Uncharacterized protein (PF3D7_0322800) in Plasmodium falciparum

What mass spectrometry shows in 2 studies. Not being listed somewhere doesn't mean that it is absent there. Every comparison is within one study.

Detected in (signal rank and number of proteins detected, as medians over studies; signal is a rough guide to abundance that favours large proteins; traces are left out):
* stage V gametocytes	no. 990 of 2300 (1 study)
* cultured cells	no. 2600 of 4200 (1 study)

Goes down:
* GID2 knockout vs wild type — Plasmodium falciparum parasites in cultured human red blood cells, whole cell lysate — 4-fold (n=5)
* DPL deletion vs wild type, day 6 — Plasmodium falciparum IGP2 gametocytes in cultured human red blood cells — 3-fold (n=4)
* DPL deletion vs wild type, day 9 — Plasmodium falciparum IGP2 gametocytes in cultured human red blood cells — 4.6-fold (n=4)
* DPL deletion vs wild type, day 12 — Plasmodium falciparum IGP2 gametocytes in cultured human red blood cells — 7.6-fold (n=4)